## Proteins in the NP-40-insoluble fraction of proliferating human IMR90 lung fibroblasts (rows 1–250 of 7277)

IMR90 cells are fibroblasts derived from human fetal lung. Early-passage, actively dividing cells (fewer than 32 population doublings) were lysed by freeze-thaw in PBS, and the detergent NP-40 was added. Material that still pelleted at 100,000 g was washed and dissolved in SDS. This pellet gathers chromatin, cytoskeletal polymers, large complexes and aggregated proteins.

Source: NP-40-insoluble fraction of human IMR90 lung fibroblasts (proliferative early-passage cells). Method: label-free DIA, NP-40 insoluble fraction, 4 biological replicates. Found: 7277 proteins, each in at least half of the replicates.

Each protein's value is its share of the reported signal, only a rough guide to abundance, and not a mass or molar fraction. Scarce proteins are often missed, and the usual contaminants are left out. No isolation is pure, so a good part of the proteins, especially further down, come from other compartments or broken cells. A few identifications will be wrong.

symbol	protein_name	share (%)	annotated_in
TUBB	Tubulin beta chain	1.2	
RPSA	Small ribosomal subunit protein uS2	0.79	cell membrane and cytoplasm
VIM	Vimentin	0.68	cytoplasm and cytoskeleton
H4C1	Histone H4	0.55	nucleus and chromosome
H2BC12L	Histone H2B type F-S	0.51	nucleus and chromosome
HNRNPA1	Heterogeneous nuclear ribonucleoprotein A1	0.45	nucleus and cytoplasm
RPL13A	Large ribosomal subunit protein uL13	0.35	cytoplasm
RPS28	Small ribosomal subunit protein eS28	0.34	cytoplasm and cytosol
H1-5	Histone H1.5	0.34	nucleus and chromosome
PPP1CA	Serine/threonine-protein phosphatase PP1-alpha catalytic subunit	0.34	cytoplasm and nucleus
RPL36AL	Ribosomal protein eL42-like	0.33	cytoplasm
MYL6	Myosin light polypeptide 6	0.33	
LMNA	Prelamin-A/C	0.32	nucleus and nucleoplasm
RPS26	Small ribosomal subunit protein eS26	0.31	cytoplasm and cytosol
RPS9	Small ribosomal subunit protein uS4	0.3	cytoplasm and nucleus
RPL13	Large ribosomal subunit protein eL13	0.29	cytoplasm
SSR4	Translocon-associated protein subunit delta	0.29	endoplasmic reticulum
RPL22L1	Ribosomal protein eL22-like	0.28	
RPS21	Small ribosomal subunit protein eS21	0.28	cytoplasm and cytosol
RPS15A	Small ribosomal subunit protein uS8	0.27	cytoplasm and nucleus
PFN1	Profilin-1	0.26	cytoplasm and cytoskeleton
RPS16	Small ribosomal subunit protein uS9	0.26	cytoplasm and nucleus
THY1	Thy-1 membrane glycoprotein	0.25	cell membrane
FHL2	Four and a half LIM domains protein 2	0.25	cytoplasm and nucleus
RPS3	Small ribosomal subunit protein uS3	0.25	cytoplasm and nucleus
HNRNPM	Heterogeneous nuclear ribonucleoprotein M	0.24	nucleus and nucleolus
RPS20	Small ribosomal subunit protein uS10	0.24	cytoplasm
RPS27	Small ribosomal subunit protein eS27	0.24	cytoplasm and nucleus
LIMS1	LIM and senescent cell antigen-like-containing domain protein 1	0.24	cell junction and focal adhesion
RPS18	Small ribosomal subunit protein uS13	0.23	cytoplasm
NCL	Nucleolin	0.22	nucleus and nucleolus
FN1	Fibronectin	0.22	secreted and extracellular space
RPLP1	Large ribosomal subunit protein P1	0.2	
GSN	Gelsolin	0.2	cytoplasm and cytoskeleton
RPS8	Small ribosomal subunit protein eS8	0.2	cytoplasm and membrane
RPL7	Large ribosomal subunit protein uL30	0.19	cytoplasm
RPS4X	Small ribosomal subunit protein eS4, X isoform	0.19	cytoplasm and nucleus
LGALS1	Galectin-1	0.19	secreted and extracellular space
UBE2D3	Ubiquitin-conjugating enzyme E2 D3	0.18	cell membrane and endosome membrane
RPL23A	Large ribosomal subunit protein uL23	0.18	cytoplasm and nucleus
RPL36	Large ribosomal subunit protein eL36	0.18	cytoplasm and cytosol
CKAP4	Cytoskeleton-associated protein 4	0.18	endoplasmic reticulum and cell membrane
RPS19	Small ribosomal subunit protein eS19	0.18	cytoplasm and nucleus
RPL30	Large ribosomal subunit protein eL30	0.18	cytoplasm
PFKP	ATP-dependent 6-phosphofructokinase, platelet type	0.18	cytoplasm
MYH9	Myosin-9	0.17	cytoplasm and cytoskeleton
SRSF7	Serine/arginine-rich splicing factor 7	0.17	nucleus and cytoplasm
FHL3	Four and a half LIM domains protein 3	0.17	nucleus and cytoplasm
RPS13	Small ribosomal subunit protein uS15	0.17	cytoplasm and nucleus
SERPINH1	Serpin H1	0.16	endoplasmic reticulum
PHB1	Prohibitin 1	0.16	mitochondrion and nucleus
ATP5F1A	ATP synthase F(1) complex subunit alpha, mitochondrial	0.16	mitochondrion and cell membrane
RPL18A	Large ribosomal subunit protein eL20	0.16	cytoplasm
PCNA	Proliferating cell nuclear antigen	0.16	nucleus
RPL26L1	Ribosomal protein uL24-like	0.16	
RPLP0	Large ribosomal subunit protein uL10	0.16	
RPL11	Large ribosomal subunit protein uL5	0.16	nucleus and nucleolus
RPLP2	Large ribosomal subunit protein P2	0.15	
RPL12	Large ribosomal subunit protein uL11	0.15	cytoplasm
RPS3A	Small ribosomal subunit protein eS1	0.15	cytoplasm and nucleus
DAD1	Dolichyl-diphosphooligosaccharide--protein glycosyltransferase subunit DAD1	0.15	endoplasmic reticulum
DCTN5	Dynactin subunit 5	0.15	cytoplasm and cytoskeleton
RACK1	Small ribosomal subunit protein RACK1	0.15	cell membrane and cytoplasm
PPP2R1A	Serine/threonine-protein phosphatase 2A 65 kDa regulatory subunit A alpha isoform	0.15	cytoplasm and nucleus
EIF4A1	Eukaryotic initiation factor 4A-I	0.15	cytoplasm and perinuclear region
RPS6	Small ribosomal subunit protein eS6	0.15	cytoplasm and nucleus
RPS5	Small ribosomal subunit protein uS7	0.15	cytoplasm and nucleus
RPL26	Large ribosomal subunit protein uL24	0.15	cytoplasm
RPS14	Small ribosomal subunit protein uS11	0.15	cytoplasm and nucleus
CCT8	T-complex protein 1 subunit theta	0.14	cytoplasm and cytoskeleton
HSPA8	Heat shock cognate 71 kDa protein	0.14	cytoplasm and melanosome
MT-CO2	Cytochrome c oxidase subunit 2	0.14	mitochondrion
HSPB1	Heat shock protein beta-1	0.14	cytoplasm and nucleus
RPS25	Small ribosomal subunit protein eS25	0.14	cytoplasm
FASN	Fatty acid synthase	0.14	cytoplasm and melanosome
RPL21	Large ribosomal subunit protein eL21	0.14	cytoplasm and cytosol
TRA2B	Transformer-2 protein homolog beta	0.14	nucleus
CAMK2D	Calcium/calmodulin-dependent protein kinase type II subunit delta	0.14	cell membrane and sarcolemma
RPL7A	Large ribosomal subunit protein eL8	0.14	cytoplasm
SSR1	Translocon-associated protein subunit alpha	0.14	endoplasmic reticulum
HSP90AA1	Heat shock protein HSP 90-alpha	0.14	nucleus and cytoplasm
ANXA2	Annexin A2	0.14	secreted and extracellular space
CCT3	T-complex protein 1 subunit gamma	0.14	cytoplasm
CLTC	Clathrin heavy chain 1	0.13	cytoplasmic vesicle membrane and membrane
KPNB1	Importin subunit beta-1	0.13	cytoplasm and nucleus
RPS2	Small ribosomal subunit protein uS5	0.13	cytoplasm and nucleus
PHB2	Prohibitin-2	0.13	mitochondrion and cytoplasm
RPL18	Large ribosomal subunit protein eL18	0.13	cytoplasm and cytosol
RPS12	Small ribosomal subunit protein eS12	0.13	cytoplasm and nucleus
DNAH9	Dynein axonemal heavy chain 9	0.13	cytoplasm and cytoskeleton
RPN1	Dolichyl-diphosphooligosaccharide--protein glycosyltransferase subunit 1	0.13	endoplasmic reticulum and melanosome
RPL15	Large ribosomal subunit protein eL15	0.13	cytoplasm
RNH1	Ribonuclease inhibitor	0.13	cytoplasm and nucleus
U2AF1	Splicing factor U2AF 35 kDa subunit	0.13	nucleus
RPS7	Small ribosomal subunit protein eS7	0.13	cytoplasm and cytoskeleton
MYL9	Myosin regulatory light polypeptide 9	0.13	cytoplasm and cytoskeleton
HNRNPK	Heterogeneous nuclear ribonucleoprotein K	0.13	cytoplasm and nucleus
PHF5A	PHD finger-like domain-containing protein 5A	0.12	nucleus
ESD	S-formylglutathione hydrolase	0.12	cytoplasm and cytoplasmic vesicle
PLEC	Plectin	0.12	cytoplasm and cytoskeleton
NPM1	Nucleophosmin	0.12	nucleus and nucleolus
UBE2M	NEDD8-conjugating enzyme Ubc12	0.12	
VDAC2	Non-selective voltage-gated ion channel VDAC2	0.12	mitochondrion and membrane
SNRPD1	Small nuclear ribonucleoprotein Sm D1	0.12	cytoplasm and cytosol
RPL3	Large ribosomal subunit protein uL3	0.12	nucleus and nucleolus
MGST3	Glutathione S-transferase 3, mitochondrial	0.12	mitochondrion
RPL5	Large ribosomal subunit protein uL18	0.12	cytoplasm and nucleus
SRSF3	Serine/arginine-rich splicing factor 3	0.12	nucleus and cytoplasm
OTUB1	Ubiquitin thioesterase OTUB1	0.12	cytoplasm
NACA	Nascent polypeptide-associated complex subunit alpha, muscle-specific form	0.12	cytoplasm and nucleus
LMNB2	Lamin-B2	0.12	nucleus
SRSF1	Serine/arginine-rich splicing factor 1	0.12	cytoplasm and nucleus
FLNA	Filamin-A	0.12	cytoplasm and cell cortex
RPL14	Large ribosomal subunit protein eL14	0.12	cytoplasm
ARGLU1	Arginine and glutamate-rich protein 1	0.12	nucleus and chromosome
ILK	Scaffold protein ILK	0.12	cell junction and focal adhesion
TRIM28	Transcription intermediary factor 1-beta	0.11	nucleus
RPL35A	Large ribosomal subunit protein eL33	0.11	cytoplasm
PPIB	Peptidyl-prolyl cis-trans isomerase B	0.11	virion and endoplasmic reticulum
TUBB3	Tubulin beta-3 chain	0.11	cytoplasm and cytoskeleton
CORO1C	Coronin-1C	0.11	cell membrane and cell projection
TUBB4B	Tubulin beta-4B chain	0.11	cytoplasm and cytoskeleton
LMNB1	Lamin-B1	0.11	nucleus
RPL37A	Large ribosomal subunit protein eL43	0.11	cytoplasm
DHRS4	Dehydrogenase/reductase SDR family member 4	0.11	peroxisome and nucleus
RPL38	Large ribosomal subunit protein eL38	0.11	cytoplasm
ITGB1	Integrin beta	0.11	
CAVIN1	Caveolae-associated protein 1	0.11	membrane and caveola
RPL4	Large ribosomal subunit protein uL4	0.11	cytoplasm
PA2G4	Proliferation-associated protein 2G4	0.11	cytoplasm and nucleus
TUBB6	Tubulin beta-6 chain	0.11	cytoplasm and cytoskeleton
RPL8	Large ribosomal subunit protein uL2	0.11	cytoplasm
RPL27	Large ribosomal subunit protein eL27	0.11	cytoplasm and cytosol
GPX8	Probable glutathione peroxidase 8	0.11	membrane
ARPC1B	Actin-related protein 2/3 complex subunit 1B	0.11	cytoplasm and cytoskeleton
EMD	Emerin	0.11	nucleus
A0A590UK80	Lethal(3)malignant brain tumor-like protein 1	0.11	
LASP1	LIM and SH3 domain protein 1	0.11	cytoplasm and cell cortex
PKM	Pyruvate kinase	0.11	
STOM	Stomatin	0.11	cell membrane and cytoplasm
SQSTM1	Sequestosome-1	0.11	cytoplasmic vesicle and autophagosome
RPL31	Large ribosomal subunit protein eL31	0.11	cytoplasm
TMEM11	Transmembrane protein 11, mitochondrial	0.11	mitochondrion
GAPDH	Glyceraldehyde-3-phosphate dehydrogenase	0.11	cytoplasm and cytosol
LGALS3	Galectin-3	0.11	cytoplasm and nucleus
MVP	Major vault protein	0.11	cytoplasm and nucleus
HSP90AB1	Heat shock protein HSP 90-beta	0.1	cytoplasm and melanosome
DDX5	Probable ATP-dependent RNA helicase DDX5	0.1	nucleus and nucleolus
GNAI2	Guanine nucleotide-binding protein G(i) subunit alpha-2	0.1	cytoplasm and cytoskeleton
ATP5F1B	ATP synthase F(1) complex subunit beta, mitochondrial	0.1	mitochondrion
TM4SF1	Transmembrane 4 L6 family member 1	0.1	membrane
ACTN4	Alpha-actinin-4	0.1	nucleus and cytoplasm
ACAT2	Acetyl-CoA acetyltransferase, cytosolic	0.1	cytoplasm and cytosol
SEC61B	Protein transport protein Sec61 subunit beta	0.1	endoplasmic reticulum
MYO1C	Unconventional myosin-Ic	0.1	cytoplasm and nucleus
RBMX	RNA-binding motif protein, X chromosome	0.1	nucleus
RPS27L	Ribosomal protein eS27-like	0.1	
RBM14	RNA-binding protein 14	0.1	nucleus and nucleolus
S100A6	Protein S100-A6	0.1	nucleus and cytoplasm
AP2A1	AP-2 complex subunit alpha-1	0.1	cell membrane and membrane
IQGAP1	Ras GTPase-activating-like protein IQGAP1	0.1	cell membrane and nucleus
TUBA4A	Tubulin alpha-4A chain	0.099	cytoplasm and cytoskeleton
CD44	CD44 antigen	0.099	cell membrane and cell projection
VDAC1	Non-selective voltage-gated ion channel VDAC1	0.099	mitochondrion and cell membrane
TCP1	T-complex protein 1 subunit alpha	0.099	cytoplasm and cytosol
FLNC	Filamin-C	0.098	cytoplasm and membrane
WDR1	WD repeat-containing protein 1	0.098	cytoplasm and cytoskeleton
COX7A2	Cytochrome c oxidase subunit 7A2, mitochondrial	0.097	mitochondrion
DHX9	ATP-dependent RNA helicase A	0.097	nucleus and nucleoplasm
RPL23	Large ribosomal subunit protein uL14	0.096	cytoplasm
CD59	CD59 glycoprotein	0.096	cell membrane and secreted
CAVIN3	Caveolae-associated protein 3	0.096	cytoplasm and membrane
TMEM33	Transmembrane protein 33	0.095	endoplasmic reticulum and melanosome
EIF3F	Eukaryotic translation initiation factor 3 subunit F	0.095	cytoplasm
RPS11	Small ribosomal subunit protein uS17	0.094	cytoplasm and nucleus
RPL10	Ribosomal protein L10	0.093	
DDOST	Dolichyl-diphosphooligosaccharide--protein glycosyltransferase 48 kDa subunit	0.093	endoplasmic reticulum
EIF6	Eukaryotic translation initiation factor 6	0.093	cytoplasm and nucleus
SLC25A3	Solute carrier family 25 member 3	0.093	mitochondrion
HSPA5	Endoplasmic reticulum chaperone BiP	0.092	endoplasmic reticulum and melanosome
FABP5	Fatty acid-binding protein 5	0.091	cytoplasm and nucleus
RPL28	Large ribosomal subunit protein eL28	0.091	cytoplasm
HNRNPA2B1	Heterogeneous nuclear ribonucleoproteins A2/B1	0.09	nucleus and nucleoplasm
CCT2	T-complex protein 1 subunit beta	0.09	cytoplasm
GPSM2	G-protein-signaling modulator 2	0.09	cytoplasm and cell cortex
SDCBP	Syndecan binding protein	0.09	
LRP10	Low-density lipoprotein receptor-related protein 10	0.089	membrane and coated pit
HNRNPH3	Heterogeneous nuclear ribonucleoprotein H3	0.089	nucleus
SRSF9	Serine/arginine-rich splicing factor 9	0.089	nucleus
CCDC171	Coiled-coil domain-containing protein 171	0.088	
YWHAB	14-3-3 protein beta/alpha	0.088	cytoplasm and melanosome
SERINC1	Serine incorporator 1	0.088	endoplasmic reticulum
TAGLN	Transgelin	0.087	cytoplasm
CDC42	Cell division control protein 42 homolog	0.087	cell membrane and cytoplasm
PCBP2	Poly(rC)-binding protein 2	0.087	nucleus and cytoplasm
NONO	Non-POU domain-containing octamer-binding protein	0.087	nucleus and nucleolus
EEF1G	Elongation factor 1-gamma	0.087	
TSPO	Translocator protein	0.086	mitochondrion
DNAH8	Dynein axonemal heavy chain 8	0.086	cytoplasm and cytoskeleton
RPL32	Large ribosomal subunit protein eL32	0.085	cytoplasm
POLR2K	DNA-directed RNA polymerases I, II, and III subunit RPABC4	0.084	nucleus and nucleolus
CRIM1	Cysteine-rich motor neuron 1 protein	0.084	secreted and cell membrane
IGF2BP1	Insulin-like growth factor 2 mRNA-binding protein 1	0.084	nucleus and cytoplasm
PPP1CC	Serine/threonine-protein phosphatase PP1-gamma catalytic subunit	0.084	cytoplasm and nucleus
CSDE1	Cold shock domain-containing protein E1	0.084	cytoplasm and stress granule
RPS23	Small ribosomal subunit protein uS12	0.083	cytoplasm and cytosol
CLIC4	Chloride intracellular channel protein 4	0.083	cytoplasm and cytoskeleton
PYGM	Glycogen phosphorylase, muscle form	0.083	
HSPD1	60 kDa heat shock protein, mitochondrial	0.083	mitochondrion
U2AF2	Splicing factor U2AF 65 kDa subunit	0.083	nucleus
HNRNPL	Heterogeneous nuclear ribonucleoprotein L	0.083	
IQGAP2	Ras GTPase-activating-like protein IQGAP2	0.082	
TNFRSF10D	Tumor necrosis factor receptor superfamily member 10D	0.082	membrane
EEF2	Elongation factor 2	0.082	cytoplasm and nucleus
ILF2	Interleukin enhancer-binding factor 2	0.081	nucleus and nucleolus
RPL10A	Large ribosomal subunit protein uL1	0.081	cytoplasm
YWHAZ	14-3-3 protein zeta/delta	0.08	cytoplasm and melanosome
NT5E	5'-nucleotidase	0.08	cell membrane
RPL24	Large ribosomal subunit protein eL24	0.08	cytoplasm
PLPP3	Phospholipid phosphatase 3	0.08	cell membrane and basolateral cell membrane
CHCHD3	Coiled-coil-helix-coiled-coil-helix domain containing 3	0.08	
NR2F2	COUP transcription factor 2	0.08	nucleus
MATR3	Matrin-3	0.079	nucleus
ILF3	Interleukin enhancer-binding factor 3	0.079	nucleus and nucleolus
CD63	CD63 antigen	0.079	cell membrane and lysosome
EIF5A	Eukaryotic translation initiation factor 5A-1	0.078	cytoplasm and nucleus
P4HB	Protein disulfide-isomerase	0.078	endoplasmic reticulum and melanosome
SBDS	Ribosome maturation protein SBDS	0.078	cytoplasm and nucleus
FDPS	Farnesyl pyrophosphate synthase	0.078	cytoplasm
CTBP2	C-terminal-binding protein 2	0.078	nucleus and synapse
RPS24	Small ribosomal subunit protein eS24	0.078	cytoplasm and nucleus
ACLY	ATP-citrate synthase	0.078	cytoplasm and cytosol
AP2M1	AP-2 complex subunit mu	0.077	cell membrane and membrane
TUFM	Elongation factor Tu, mitochondrial	0.077	mitochondrion
ACTN1	Alpha-actinin-1	0.077	cytoplasm and cytoskeleton
RBBP4	Histone-binding protein RBBP4	0.076	nucleus and chromosome
HNRNPF	Heterogeneous nuclear ribonucleoprotein F	0.076	nucleus and nucleoplasm
RPS15	Small ribosomal subunit protein uS19	0.076	cytoplasm
CCT4	T-complex protein 1 subunit delta	0.076	cytoplasm and melanosome
GRHPR	Glyoxylate reductase/hydroxypyruvate reductase	0.075	
RPL6	Large ribosomal subunit protein eL6	0.075	cytoplasm and cytosol
EIF2S1	Eukaryotic translation initiation factor 2 subunit 1	0.075	cytoplasm and stress granule
CPNE3	Copine-3	0.075	nucleus and cytoplasm
SEC22B	Vesicle-trafficking protein SEC22b	0.075	endoplasmic reticulum and Golgi
ATP2A2	Sarcoplasmic/endoplasmic reticulum calcium ATPase 2	0.075	endoplasmic reticulum and sarcoplasmic reticulum membrane
SNRPD2	Small nuclear ribonucleoprotein Sm D2	0.074	cytoplasm and cytosol
TLN1	Talin-1	0.074	cell projection and ruffle membrane
HNRNPA0	Heterogeneous nuclear ribonucleoprotein A0	0.074	nucleus
AP2B1	AP-2 complex subunit beta	0.074	cell membrane and membrane
MT-ATP6	ATP synthase F(0) complex subunit a	0.074	mitochondrion

Beta-tubulin, vimentin, lamin A/C, core and linker histones and many ribosomal proteins dominate, as expected for material that resists NP-40 and sediments with chromatin, the cytoskeleton and ribosomes. Fibronectin, galectin-1 and the fibroblast surface marker THY1 also rank high.